## DNA-directed RNA polymerase III subunit rpc4 (rpc53), Schizosaccharomyces pombe [O74857]

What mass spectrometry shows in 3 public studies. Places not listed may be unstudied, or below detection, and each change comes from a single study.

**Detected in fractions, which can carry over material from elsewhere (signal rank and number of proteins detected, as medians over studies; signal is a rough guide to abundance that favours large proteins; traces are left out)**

- cultured cells, culture medium	no. 660 of 2800 (1 study)

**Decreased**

- phosphate-free medium for 12 h vs before starvation — Schizosaccharomyces pombe whole-cell lysates — 1.3x
- phosphate starvation for 12 h vs phosphate-replete medium — culture medium of Schizosaccharomyces pombe cells grown in defined synthetic medium for 12 h — 2.1x (n=3)

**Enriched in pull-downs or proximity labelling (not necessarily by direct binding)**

- GFP-CENP-A (Cnp1) pull-down vs untagged control — anti-GFP pull-downs of MNase-solubilized chromatin from fission yeast cells — 170x (n=4)